# EXO1 (Exonuclease 1), Homo sapiens

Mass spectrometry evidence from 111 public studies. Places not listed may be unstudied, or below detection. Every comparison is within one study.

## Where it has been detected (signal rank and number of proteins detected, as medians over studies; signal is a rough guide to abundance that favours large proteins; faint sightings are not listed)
- MO3.13 cells; no. 790 of 2000 (1 study)
- D283 Med cells; no. 3100 of 9600 (1 study)
- K029A cells; no. 2900 of 6600 (1 study)
- BeWo b30 cells; no. 2300 of 3300 (1 study)
- Jurkat cells; no. 4000 of 7700 (1 study)
- 1321N1 cells; no. 4800 of 11000 (1 study)
- RKO cells; no. 3900 of 7100 (2 studies, 3100 to 4800)
- HEK293T cells; no. 4100 of 7800 (9 studies, middle half 2600 to 5200)
- RC-K8 cells; no. 4100 of 7800 (1 study)
- HEK293 cells; no. 4000 of 7100 (8 studies, middle half 3800 to 4500)
- NALM-6 cells; no. 4400 of 8100 (1 study)
- induced pluripotent stem cells; no. 4200 of 7200 (1 study)
- BT-20 cells; no. 4400 of 8100 (1 study)
- MDA-MB-468 cells; no. 5200 of 11000 (1 study)
- KBM-7 cells; no. 4400 of 7500 (1 study)
- AML cells; no. 3800 of 5700 (1 study)
- MDA-MB-231 cells; no. 4100 of 6400 (1 study)
- breast; no. 3900 of 5900 (1 study)
- MD55A3 cells; no. 4600 of 7700 (1 study)
- HCT116 cells; no. 5000 of 9000 (3 studies, 4500 to 5300)
- cancer cell lines; no. 4500 of 7300 (1 study)
- A375 cells; no. 5100 of 9000 (1 study)
- OVCAR-8 cells; no. 4400 of 6600 (1 study)
- NCI-H660 cells; no. 5200 of 9500 (1 study)
- NCI-H2030 cells; no. 4900 of 7900 (1 study)
- K562 cells; no. 4900 of 8200 (4 studies, 4400 to 5700)
- lymphoma cell lines; no. 5200 of 9100 (1 study)
- MIA PaCa-2 cells; no. 4600 of 7000 (1 study)
- Huh7 cells; no. 5800 of 11000 (1 study)
- LS180 cells; no. 5800 of 11000 (1 study)
- THP-1 cells; no. 4700 of 7100 (1 study)
- SEM cells; no. 5100 of 8100 (1 study)
- MEL202 R625G-DEG cells; no. 5000 of 7900 (1 study)
- embryoid bodies; no. 4800 of 7200 (1 study)
- HEK293 Flp-In cells; no. 5200 of 8400 (1 study)
- OCI-Ly1 cells; no. 5200 of 7900 (1 study)
- HT-1080 cells; no. 5600 of 8900 (1 study)
- Flp-In T-REx 293 cells; no. 5500 of 8300 (1 study)
- HAP1 cells; no. 5800 of 9000 (2 studies, 5100 to 6400)
- MM.1S cells; no. 5500 of 8300 (1 study)
- trophectoderm-like cells; no. 5800 of 8600 (1 study)
- SK-MEL-28 cells; no. 6500 of 11000 (1 study)
- PC-3 cells; no. 6000 of 9000 (1 study)
- SH-SY5Y cells; no. 6300 of 9500 (2 studies, 6000 to 6600)
- MAST109 cells; no. 6100 of 8700 (1 study)

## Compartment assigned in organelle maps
- nucleus; NCI-H1975 cells, NCI-H2009 cells, NCI-H727 cells, Flp-In 293 cells, CFBE41o- cells

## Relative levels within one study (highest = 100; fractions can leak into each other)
- HCC1937 cells 100, HCC1569 cells 78, HCC70 cells 73, HCC1954 cells 73, down to MCF7 cells 51
- BT-20 cells 100, HCC1143 cells 79, CAL-51 cells 73, SUM149PT cells 69, down to HCC1419 cells 41
- HCC1599 cells 100, MDA-MB-453 cells 93, HCC2157 cells 72, BT-549 cells 63, down to SUM185PE cells 38
- HEK293T cells 100, HCT116 cells 52, U2OS cells 32, RPE1 cells 30

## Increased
- EBV infection (4 days) vs uninfected — primary B cells isolated from human peripheral blood and cultured — 14-fold (n=3)
- EBV infection (7 days) vs uninfected — primary B cells isolated from human peripheral blood and cultured — 20-fold (n=3)
- EBV infection (14 days) vs uninfected — primary B cells isolated from human peripheral blood and cultured — 17-fold (n=3)
- EBV infection (28 days) vs uninfected — primary B cells isolated from human peripheral blood and cultured — 12-fold (n=3)
- BRG1 knockout after 8 months vs early time point — human HCT116 colorectal cancer cells — 1.4-fold (n=2)
- indisulam (24 h) vs DMSO — human HCT116 cells — 2.4-fold (n=6)
- NCGC-6782 (1 µM, 24 h) vs DMSO — human HT-1080 cells — 3-fold (n=4)
- 8 uM Bortezomib (4 h) vs untreated, proliferative cells — human IMR90 lung fibroblasts — 1.6-fold (n=4)
- pitavastatin plus GGPP vs pitavastatin alone, in BRAF-inhibitor resistant cells — human K029A melanoma cells — 1.7-fold (n=3)
- large cell carcinoma vs adenocarcinoma — early-stage non-small cell lung cancer tumours — 1.5-fold (n=22)
- large cell neuroendocrine carcinoma vs adenocarcinoma — early-stage non-small cell lung cancer tumours — 2-fold (n=10)
- A-83-01 vs no inhibitor, both with TGFb — human LX2 hepatic stellate cells — 1.6-fold (n=3)
- 25% cell-free amniotic fluid vs none, both with TGFb — human LX2 hepatic stellate cells — 1.7-fold (n=3)
- VZV infection (30 h) vs uninfected — human SK-N-BE2 neuroblastoma cells — 1.7-fold (n=4)

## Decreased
- vemurafenib (24 h) vs untreated — human A375 melanoma cells — quantified only in untreated (n=3)
- riboflavin-deficient vs 1 µM riboflavin medium, 144 h — human A375 melanoma cells — quantified only in riboflavin 144 h (n=5)
- gefitinib (24 h) vs untreated, both with control siRNA — human A431 epidermoid carcinoma cells — 1.3-fold (n=3)
- gefitinib (48 h) vs untreated, both with control siRNA — human A431 epidermoid carcinoma cells — 1.6-fold (n=3)
- gefitinib (48 h) vs untreated, both with BCL6 siRNA — human A431 epidermoid carcinoma cells — 1.4-fold (n=3)
- A. baumannii outer membrane vesicles (100 μg/ml, 3 h) vs PBS — human A549 lung epithelial cells — 2.1-fold (n=5)
- covalent PIN1 inhibitor CL41 vs DMSO — cultured human cells — 1.8-fold (n=2)
- cysteine vs untreated — human cultured cells — 1.6-fold (n=3)
- embryoid bodies vs iPSCs — embryoid bodies differentiated from human hi12 iPSCs vs human hi12 induced pluripotent stem cells — 1.3-fold (n=3)
- embryoid body differentiation vs undifferentiated stem cells — embryoid bodies differentiated from human HS980 embryonic stem cells vs human HS980 embryonic stem cells — 1.6-fold (n=3)
- gefitinib-resistant HCC827/GR vs parental HCC827 — human HCC827 lung adenocarcinoma cells — quantified only in HCC827 parental (n=3)
- auxin-induced UPF1 depletion (12 h) vs DMSO — human HCT116 cells with auxin-inducible degron-tagged UPF1 — 1.6-fold (n=3)
- auxin-induced UPF1 depletion (15 h) vs DMSO — human HCT116 cells with auxin-inducible degron-tagged UPF1 — 1.8-fold (n=5)
- auxin-induced UPF1 depletion (18 h) vs DMSO — human HCT116 cells with auxin-inducible degron-tagged UPF1 — 2.3-fold (n=5)
- auxin-induced UPF1 depletion (24 h) vs DMSO — human HCT116 cells with auxin-inducible degron-tagged UPF1 — 2.6-fold (n=4)
- hypoxia (1% O2, 1 week) vs normoxia (21% O2) — human HEK293 wild-type cells — 1.8-fold (n=3)
- chronic heat stress 39 °C for 4 days vs 37 °C, Hsp90α knockout — human HEK293T cells — 1.9-fold (n=3)
- chronic heat stress 39 °C for 4 days vs 37 °C, Hsp90β knockout — human HEK293T cells — 1.6-fold (n=3)
- cysteine-free medium vs complete medium (24 h) — human HEK293T cells — 1.6-fold (n=4)
- MG132 vs DMSO in complete medium — human HEK293T cells — 2.4-fold (n=4)
- MARCHF6 knockout vs non-targeting control — human HEK293T cells — 1.5-fold (n=3)
- PHD2 and GSTP1 double knockout vs control — human HT29 colorectal cancer cells — 2.9-fold (n=3)
- MERS-CoV infection (24 h) vs mock — human Huh7 hepatoma cells — 1.5-fold (n=3)
- DMAG-17 (3 days) vs untreated — proliferative early-passage human IMR90 lung fibroblasts — quantified only in untreated (n=3)
- serum starvation (0.01% FBS, 1 day) vs complete medium — proliferative early-passage human IMR90 lung fibroblasts — quantified only in untreated (n=3)
- hydrogen peroxide (2 h, lysed 24 h later) vs untreated — proliferative early-passage human IMR90 lung fibroblasts — quantified only in untreated (n=3)
- replicative senescence vs proliferative, both treated with 8 uM Bortezomib for 4 h — human IMR90 lung fibroblasts — 1.6-fold (n=4)
- day 1 vs day 0 of neuronal differentiation — H9 human embryonic stem cells differentiating into induced neurons by NGN2 induction — 1.5-fold (n=2)
- day 2 vs day 0 of neuronal differentiation — H9 human embryonic stem cells differentiating into induced neurons by NGN2 induction — 1.8-fold (n=2)
- day 4 vs day 0 of neuronal differentiation — H9 human embryonic stem cells differentiating into induced neurons by NGN2 induction — 2.4-fold (n=2)
- day 6 vs day 0 of neuronal differentiation — H9 human embryonic stem cells differentiating into induced neurons by NGN2 induction — 2.3-fold (n=2); this study has 3 more such comparisons
- day 7 of neuronal induction vs undifferentiated iPSCs — human iPSC-derived cells carrying doxycycline-inducible NGN2, cultured feeder-free — quantified only in iPSC (n=3)
- day 14 of neuronal induction vs undifferentiated iPSCs — human iPSC-derived cells carrying doxycycline-inducible NGN2, cultured feeder-free — quantified only in iPSC (n=3)
- iPSC-derived endothelial cells (day 21) vs undifferentiated iPSCs — human iPSC-derived endothelial cells vs human induced pluripotent stem cells — quantified only in iPSC (n=3)
- day 17 of differentiation vs day 0 — human induced pluripotent stem cells differentiated into keratinocytes in culture — quantified only in Day 0 (n=5)
- day 3 of neuronal differentiation vs undifferentiated iPSCs — human KOLF2.1J iPSCs differentiated into neurons in culture — 5.5-fold (n=5)
- day 4 of differentiation vs day 0 iPSCs — human Ff-I01 iPSCs differentiated into hepatocyte-like cells in 2D culture — 2.7-fold (n=2)
- day 11 of differentiation vs day 0 iPSCs — human Ff-I01 iPSCs differentiated into hepatocyte-like cells in 2D culture — 2.1-fold (n=3)
- day 13 of differentiation vs day 0 iPSCs — human Ff-I01 iPSCs differentiated into hepatocyte-like cells in 2D culture — 3.6-fold (n=3)
- day 17 of differentiation vs day 0 iPSCs — human Ff-I01 iPSCs differentiated into hepatocyte-like cells in 2D culture — 6.5-fold (n=2)
- day 21 of differentiation vs day 0 iPSCs — human Ff-I01 iPSCs differentiated into hepatocyte-like cells in 2D culture — 5.4-fold (n=3)
- activation for 18 h vs unstimulated — human Jurkat T cells — 1.8-fold (n=3)
- pitavastatin (24 h) vs DMSO, in BRAF-inhibitor resistant cells — human K029A melanoma cells — 1.8-fold (n=3)
- pitavastatin (24 h) vs DMSO, in LacZ-expressing cells — chronically BRAF-inhibitor adapted human K029A melanoma cells — 1.7-fold (n=3)
- compound T (48 h) vs DMSO — human LNCaP cells — quantified only in LNCaP DMSO (n=3)
- palbociclib (7 days) vs DMSO, in serum-containing medium — human MDA-MB-231 breast cancer cells — 3.6-fold (n=2)
- palbociclib (7 days) vs DMSO, serum-free medium for the last 24 h — human MDA-MB-231 breast cancer cells — 3.5-fold (n=3)
- doxycycline-induced CTTN knockdown vs uninduced — Mel-167 circulating melanoma tumor cell line with doxycycline-inducible CTTN shRNA — 2-fold (n=3)
- palbociclib (24 h) vs DMSO — human MM.1S multiple myeloma cells — 2.5-fold (n=2)
- YKL-06-102 (24 h) vs DMSO — human MM.1S multiple myeloma cells — 2.4-fold (n=2)
- IFN-γ (48 h) vs no IFN-γ, both with negative control siRNA — human NCI-H1944 lung adenocarcinoma cells — 1.7-fold (n=3)
- IFN-γ (48 h) vs no IFN-γ, both with PTP4A1 siRNA — human NCI-H1944 lung adenocarcinoma cells — 2-fold (n=3)
- doxycycline-induced CDS2 knockout vs DMSO vehicle — human OMM2.5 uveal melanoma cells expressing Cas9 with a doxycycline-inducible CDS2 sgRNA — 3.7-fold (n=3)
- wheldone (1 µM, 24 h) vs DMSO — human OV231 ovarian cancer cells — 1.9-fold (n=3)
- wheldone (1 µM, 24 h) vs DMSO — human OV81.2 ovarian cancer cells — 1.7-fold (n=3)
- RMC-7977 (168 h) vs DMSO — human PANC-1 pancreatic cancer cells — 2.5-fold (n=3)
- 5 uM brequinar (7 days) vs DMSO — human PaTu-8902 pancreatic cancer cells — 1.3-fold (n=3)
- 5 uM brequinar (24 h) vs DMSO — human PaTu-8988T pancreatic cancer cells — 1.4-fold (n=3)
- compound T (48 h) vs DMSO — human PC3 cells — quantified only in PC3 DMSO (n=3)
- CTCF degradation by IAA (24 h) vs untreated — human SEM B-cell acute lymphoblastic leukemia cells carrying an auxin-inducible degron on CTCF — 1.4-fold (n=3)
- CTCF degradation by IAA (48 h) vs untreated — human SEM B-cell acute lymphoblastic leukemia cells carrying an auxin-inducible degron on CTCF — 1.6-fold (n=3)
- differentiation for 10 days vs undifferentiated, wild type — human SH-SY5Y neuroblastoma cells — quantified only in WT undifferentiated (n=3)
- CDS2 knockout vs control sgRNA — human SK-MEL-2 melanoma cells — 1.7-fold (n=4)
- EZH2 inhibitor vs DMSO — human SU-DHL-6 diffuse large B cell lymphoma cells — 2.4-fold (n=4)
- hypoxia vs normoxia, both at pH 7.4 — human SW1222 colorectal cancer cells — 2.2-fold (n=3)
- hypoxia vs normoxia, both at pH 6.4 — human SW1222 colorectal cancer cells — 7-fold (n=3)
- acidic pH 6.4 vs pH 7.4, both in hypoxia — human SW1222 colorectal cancer cells — 4.2-fold (n=3)

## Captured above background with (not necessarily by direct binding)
- KRAS G12V PhastID pull-down vs no-bait control — PhastID proximity-labeling streptavidin pull-downs from human A549 cells — quantified only in KRAS G12V bait (n=3)
- active ARL5A (Q70L) bait vs BioID2 alone — NeutrAvidin pull-downs of biotinylated proteins from human HEK293T cells expressing mitochondria-targeted BioID2 fusions — 2.9-fold (n=3)
- inactive ARL5A (T30N) bait vs BioID2 alone — NeutrAvidin pull-downs of biotinylated proteins from human HEK293T cells expressing mitochondria-targeted BioID2 fusions — 2.7-fold (n=3)
- organic solvent extraction followed by Ti4+-IMAC capture vs total cell lysate — human 293T cells — quantified only in Ti4+-IMAC capture (n=3)
- PSMA4-BirA* pull-down vs BirA* alone — streptavidin pull-downs from human HEK293T (Flp-In T-REx 293) cells with tetracycline-induced expression of the biotin ligase BirA*, grown with biotin — 2.7-fold (n=4)
- PSMC2-BirA* pull-down vs BirA* alone — streptavidin pull-downs from human HEK293T (Flp-In T-REx 293) cells with tetracycline-induced expression of the biotin ligase BirA*, grown with biotin — 5-fold (n=4)
- nucleosome pull-down vs empty beads — streptavidin-bead pull-downs from human HEK293T cell lysate — quantified only in nucleosome (n=3)
- chromatosome (unmodified H1.2) pull-down vs empty beads — streptavidin-bead pull-downs from human HEK293T cell lysate — quantified only in chromatosome unmodified (n=3)
- MAFG miniTurbo pull-down (DMSO) vs NLS-miniTurbo control — streptavidin pull-downs of biotinylated proteins from human HEK293T cells expressing miniTurbo fusions — 48-fold (n=2)
- TurboID-TRIM52 pull-down vs TurboID-EGFP pull-down, both with epoxomicin — streptavidin pull-downs of biotinylated proteins from human RKO cells expressing TurboID-TRIM52 vs streptavidin pull-downs of biotinylated proteins from human RKO cells expressing TurboID-EGFP — 2.6-fold (n=3)

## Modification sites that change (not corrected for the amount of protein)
- S376 phosphorylation (Q9UQ84): 30 min anti-IgM stimulation vs unstimulated, both with DMSO solvent — human BL-2 Burkitt lymphoma cells — 1.8-fold higher (n=2)
- S376 phosphorylation (Q9UQ84): 10% serum (10 min) vs untreated — human DLD-1 cells — 1.9-fold higher (n=4)
- S376 phosphorylation (Q9UQ84): vvDD-IL2 vaccinia virus infection vs mock — human PANC-1 pancreatic carcinoma cells — 1.3-fold lower (n=4)
- S610 phosphorylation (Q9UQ84): activation for 6 h vs unstimulated — human Jurkat T cells — 2.3-fold lower (n=3)
- S610 phosphorylation (Q9UQ84): activation for 18 h vs unstimulated — human Jurkat T cells — 2.3-fold lower (n=3)
- S637 phosphorylation (Q9UQ84): glucagon vs vehicle — human hepatocellular carcinoma cells, phosphopeptide-enriched — quantified only in glucagon (n=4)
- S659 phosphorylation (Q9UQ84): copanlisib (24 h) vs vehicle control (24 h) — human pancreatic ductal adenocarcinoma cells — 5.8-fold lower (n=3)
- S659 phosphorylation (Q9UQ84): copanlisib plus subasumstat (24 h) vs vehicle control (24 h) — human pancreatic ductal adenocarcinoma cells — 3.4-fold lower (n=3)
- S664 phosphorylation (Q9UQ84): copanlisib (24 h) vs vehicle control (24 h) — human pancreatic ductal adenocarcinoma cells — 4-fold lower (n=3)
- S664 phosphorylation (Q9UQ84): copanlisib plus subasumstat (24 h) vs vehicle control (24 h) — human pancreatic ductal adenocarcinoma cells — 3.4-fold lower (n=3)
- S700 phosphorylation (Q9UQ84): vvDD-IL2 vaccinia virus infection vs mock — human PANC-1 pancreatic carcinoma cells — 1.9-fold lower (n=4)
- S744 phosphorylation (Q9UQ84): copanlisib (24 h) vs vehicle control (24 h) — human pancreatic ductal adenocarcinoma cells — 2.6-fold lower (n=3)
- S744 phosphorylation (Q9UQ84): copanlisib plus subasumstat (24 h) vs vehicle control (24 h) — human pancreatic ductal adenocarcinoma cells — 2.2-fold lower (n=3)
- S746 phosphorylation (Q9UQ84): 30 min anti-IgM stimulation vs unstimulated, both with DMSO solvent — human BL-2 Burkitt lymphoma cells — 1.4-fold lower (n=2)
- S746 phosphorylation (Q9UQ84): MRTX1257 (24 h) vs DMSO — human MIA PaCa-2 pancreatic cancer cells — 2.2-fold lower (n=4)
- S746 phosphorylation (Q9UQ84): cisplatin for 24 h vs untreated, V5 control cells — human OVCAR5 ovarian cancer cells — 1.7-fold lower (n=4)
- S746 phosphorylation (Q9UQ84): cisplatin for 24 h vs untreated, V5-CT45 cells — human OVCAR5 ovarian cancer cells — 1.8-fold lower (n=4)
- S746 phosphorylation (Q9UQ84): MRTX1257 (24 h) vs DMSO — human SW837 colorectal cancer cells — 1.4-fold lower (n=4)
- S815 phosphorylation (Q9UQ84): copanlisib (24 h) vs vehicle control (24 h) — human pancreatic ductal adenocarcinoma cells — 3.4-fold lower (n=3)
- S815 phosphorylation (Q9UQ84): copanlisib plus subasumstat (24 h) vs vehicle control (24 h) — human pancreatic ductal adenocarcinoma cells — 3.1-fold lower (n=3)
- S815 phosphorylation (Q9UQ84): 4 days vs 0 min of differentiation — human pluripotent stem cells differentiating into cerebral organoids — 1.3-fold lower (n=4)
- S815 and/or T824 phosphorylation (Q9UQ84): vvDD-IL2 vaccinia virus infection vs mock — human PANC-1 pancreatic carcinoma cells — 1.7-fold higher (n=4)
- T475 phosphorylation (Q9UQ84): MRTX1257 (72 h) vs DMSO — human NCI-H358 lung cancer cells — 1.6-fold higher (n=4)
- T475 phosphorylation (Q9UQ84): MRTX1257 (24 h) vs DMSO — human MIA PaCa-2 pancreatic cancer cells — 3.5-fold lower (n=4)
- T475 phosphorylation (Q9UQ84): MRTX1257 (24 h) vs DMSO — human SW837 colorectal cancer cells — 1.3-fold lower (n=4)